## Lrrc25 (Leucine-rich repeat-containing protein 25) in Mus musculus

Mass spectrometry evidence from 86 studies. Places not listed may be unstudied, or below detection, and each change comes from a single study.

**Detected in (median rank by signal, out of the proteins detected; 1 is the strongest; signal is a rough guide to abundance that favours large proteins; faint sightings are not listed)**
immortalized bone marrow-derived macrophages: rank 430 of 3500 (3 studies, 360 to 2900)
splenic red pulp macrophages: rank 620 of 6400 (1 study)
peritoneal macrophages: rank 820 of 6800 (1 study)
MutuDC cells: rank 1400 of 6400 (1 study)
bone marrow-derived dendritic cells: rank 1000 of 3200 (1 study)
Hoxb8-derived macrophages: rank 1300 of 5100 (2 studies, 660 to 1900)
BV-2 cells: rank 1600 of 7100 (2 studies, 1400 to 1700)
bone marrow-derived macrophages: rank 1200 of 3600 (13 studies, middle half 720 to 1800)
mast cells: rank 1600 of 6600 (1 study)
monocytic MDSCs: rank 910 of 1900 (1 study)
peritoneal exudate cells: rank 1500 of 4700 (1 study)
J774A.1 cells: rank 1700 of 5900 (1 study)
bone marrow-derived macrophages (Mus musculus with Mycobacterium avium): rank 1100 of 2100 (1 study)
liver-recruited macrophages: rank 1600 of 4600 (1 study)
macrophages: rank 1800 of 5500 (2 studies, 1000 to 2700)
osteoclasts: rank 1600 of 3400 (1 study)
cultured microglia: rank 2500 of 7000 (1 study)
IMG microglial cells: rank 2800 of 7700 (2 studies)
Hoxb8-derived neutrophils: rank 2000 of 3900 (1 study)
γδT17 cells: rank 2500 of 6100 (1 study)
bone marrow monocytes: rank 2100 of 4100 (1 study)
preosteoclasts: rank 2500 of 5600 (1 study)
peritoneal mast cells: rank 2300 of 4700 (1 study)
colon: rank 3000 of 7500 (1 study)
gonadal white adipocytes: rank 3200 of 7600 (1 study)
RAW264.7 cells: rank 2500 of 4500 (2 studies, 1000 to 3900)
synovial fluid cells: rank 2100 of 3100 (1 study)
forearm bone: rank 3000 of 6400 (1 study)
spleen: rank 3500 of 8100 (7 studies, 2000 to 3700)
lung: rank 3400 of 7100 (2 studies, 2600 to 4100)
calvaria: rank 2800 of 4600 (1 study)
pelvis: rank 3300 of 6100 (1 study)
lung neutrophils: rank 2600 of 3800 (1 study)
visceral adipose tissue: rank 4100 of 8700 (1 study)
subcutaneous white adipose tissue: rank 3600 of 6100 (3 studies, 2700 to 3600)
gonadal adipose tissue: rank 3700 of 6400 (1 study)
immortalized macrophages: rank 3300 of 4900 (1 study)
marginal zone B cells: rank 3400 of 4900 (1 study)
splenic marginal zone B cells: rank 3400 of 4900 (1 study)
AML cells: rank 3700 of 5600 (1 study)
BMA3.1A7 cells: rank 3800 of 5500 (1 study)
bone marrow: rank 4500 of 7600 (2 studies, 3800 to 5200)
large intestine: rank 4500 of 7300 (1 study)
subcutaneous adipose tissue: rank 4900 of 8700 (1 study)
microglia: rank 4200 of 6300 (3 studies, 2400 to 6200)
embryonic fibroblasts: rank 5000 of 8800 (1 study)
epididymal white adipose tissue: rank 4400 of 6700 (2 studies, 4200 to 4700)
femur: rank 4200 of 6200 (1 study)
mammary xenograft tumor (Homo sapiens with Mus musculus): rank 5200 of 8300 (1 study)
liver: rank 4900 of 7100 (4 studies, 3100 to 6000)
brown adipose tissue: rank 5200 of 7900 (1 study)
blood progenitor cells: rank 5600 of 8300 (1 study)

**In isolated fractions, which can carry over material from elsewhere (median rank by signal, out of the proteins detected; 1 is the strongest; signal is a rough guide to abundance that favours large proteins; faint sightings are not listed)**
bone marrow-derived macrophages, phagosomes: rank 130 of 2100 (1 study)
bone marrow-derived dendritic cells, phagosomes: rank 350 of 2300 (1 study)
RAW264.7 cells, exosomes: rank 230 of 790 (1 study)
splenic dendritic cells, plasma membrane: rank 370 of 1400 (1 study)
bone marrow, membranes: rank 1400 of 8500 (1 study)
MH-S cells, extracellular vesicles: rank 1100 of 4300 (1 study)

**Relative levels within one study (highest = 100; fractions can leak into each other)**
BV-2 cells 100, cultured microglia 40, microglia 6
spleen 100, subcutaneous white adipose tissue 74, bone marrow 44, gonadal adipose tissue 42, down to lung 17

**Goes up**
TLR9 ligand added vs none, in wild-type B cells stimulated with anti-IgM and anti-CD40, in splenic CD23+ B cells from mice, purified and stimulated in vitro: 6.3x (n=4)
TLR9 ligand added vs none, in Rock1 knockout B cells stimulated with anti-IgM and anti-CD40, in splenic CD23+ B cells from mice, purified and stimulated in vitro: 5.4x (n=4)
Compound 27 Elovl1 inhibitor (5 days) vs vehicle, in cytoplasmic fraction of bone marrow cells from INR leukemic mice co-cultured with bone marrow endothelial cells: 1.6x (n=3)
Compound 27 Elovl1 inhibitor (7 days) vs vehicle, in membrane fraction of bone marrow cells from INR leukemic mice co-cultured with bone marrow endothelial cells: 2x (n=3)
LPS (24 h) vs untreated, wild type, in bone marrow-derived macrophages from mice: 2.3x (n=3)
LPS (48 h) vs untreated, wild type, in bone marrow-derived macrophages from mice: 2.5x (n=3)
LPS (10 ng/ml, 24 h) vs untreated, in bone marrow-derived macrophages differentiated in vitro with M-CSF from C57BL/6J mice: 1.6x (n=4)
LPS (24 h) vs untreated, in wild type cells, in immortalized adult-derived mouse microglial (IMG) cells: 2.8x (n=3)
LPS (24 h) vs untreated, in Kdm5b knockout cells, in immortalized adult-derived mouse microglial (IMG) cells: 4.3x (n=3)
LPS (6 h) vs untreated, in immortalised bone marrow-derived macrophages (iBMDM) from mice, control sgRNA: 1.9x (n=4)
LPS (12 h) vs untreated, in immortalised bone marrow-derived macrophages (iBMDM) from mice, control sgRNA: 2.8x (n=4)
Pam3CSK4 priming then transfected Kdo2-lipid A vs untreated, in immortalized bone-marrow-derived macrophages from mice: 3.6x (n=3)
Pam3CSK4 priming then transfected lipid IVa vs untreated, in immortalized bone-marrow-derived macrophages from mice: 3.3x (n=3)
LPS (6 h) vs untreated, in immortalized mouse macrophages (wild type): 2.5x (n=3)
LPS (24 h) vs untreated, in immortalized mouse macrophages (wild type): 4.6x (n=3)
LPS (6 h) vs untreated, in MARCKS knockout cells, in immortalized mouse macrophages with CRISPR MARCKS knockout: 2.2x (n=3)
LPS (24 h) vs untreated, in MARCKS knockout cells, in immortalized mouse macrophages with CRISPR MARCKS knockout: 4.5x (n=3)
CDAHFD vs regular chow, in liver of mice: 2.5x (n=6)
Neisseria OMVs (50 µg/mL, 24 h) vs PBS, in mouse macrophages in culture: 2.5x (n=3)
LPS (100 ng/ml, 24 h) vs untrained, in macrophages differentiated in culture from mouse Hoxb8 progenitors with M-CSF: 1.8x (n=4)
cerulein-induced acute pancreatitis vs sham, in pancreas of mice: 1.6x (n=6)
treated vs untreated, in proximal colon of mice: quantified only in proximal colon treated (n=8)
IFN-γ and LPS (24 h) vs untreated, in mouse RAW264.7 macrophage cell line: 9.2x (n=3, technical repeats)
IL-4 (48 h) vs untreated, in mouse RAW264.7 macrophage cell line: 6.5x (n=3, technical repeats)
IFN-γ activation vs resting, in phagosomes isolated from RAW264.7 mouse macrophages: quantified only in IFN-γ (n=3)
Pkp2 conditional knockout vs control, in right ventricle of mice: 1.5x (n=5)
imiquimod with vehicle gel vs vehicle gel only, in back skin of adult mice: 2.7x (n=6)
4 weeks vs 1 week of age, in spleen of C57BL/6J mice: 1.8x (n=10)

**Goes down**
Kdm5b knockout pool vs wild type, in immortalized adult-derived mouse microglial (IMG) cells: 1.5x (n=3)
Kdm5b knockout pool vs wild type, both untreated, in immortalized adult-derived mouse microglial (IMG) cells: 1.7x (n=3)
Kdm5b knockout pool vs wild type, both with 50 mM ethanol for 24 h, in immortalized adult-derived mouse microglial (IMG) cells: 1.6x (n=3)
extracellular lipid IVa vs extracellular Kdo2-lipid A (1 ng/mL, 24 h), in immortalized bone-marrow-derived macrophages from mice: 7.3x (n=3)
Coxiella burnetii infection vs uninfected, in extracellular vesicles from J774 mouse macrophage cultures: 2.8x
lanifibranor (30 mg/kg, 21 days) vs vehicle, in liver of female Lal-/- (lysosomal acid lipase-deficient) mice: 2x (n=4)
APP NL-G-F knock-in vs wild type, 6 months old, in CD11b-positive microglia isolated from cerebrum of mice: 1.9x (n=3)
APP NL-G-F knock-in vs wild type, 12 months old, in CD11b-positive microglia isolated from cerebrum of mice: 3.6x (n=3)
monocytic MDSC vs TAM, in purified monocytic myeloid-derived suppressor cells differentiated ex vivo from bone marrow of C57BL/6 mice vs ex vivo differentiated bone marrow-derived myeloid cells of C57BL/6 mice cultured in B16F0-MCSF conditioned medium: 2.7x (n=3)
24 h 2D culture of primary hepatocytes vs whole liver, in primary hepatocytes isolated from liver of adult male C57BL/6NTac mice and 2D-cultured vs liver of adult male C57BL/6NTac mice: quantified only in Liver (n=8)
LPS vs untreated, in ROSA control knockout cells, in RAW264.7-Dox-Cas9 mouse macrophage cells with Cas9 induced by doxycycline: 2.2x (n=3)
cligosiban vs vehicle gel, both with imiquimod, in back skin of adult mice: 1.7x (n=6)

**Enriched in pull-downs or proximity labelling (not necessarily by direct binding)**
10 µM sterculic acid vs vehicle, no LPS, in streptavidin pull-downs of biotin-tetrazine clicked proteins from mouse DC2.4 dendritic cells: 3x (n=3)

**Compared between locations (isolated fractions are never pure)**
sorted mast cells vs total peritoneal exudate cells, in Mus musculus: 1.6x lower (n=6)
pDC vs cDC1, in Mus musculus: 3.2x lower (n=4)
pDC vs cDC2, in Mus musculus: 2.1x lower (n=4)

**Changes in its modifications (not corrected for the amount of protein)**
Y289 phosphorylation (Q8K1T1): partial hepatectomy vs control, in liver of mice: 4x higher (n=7)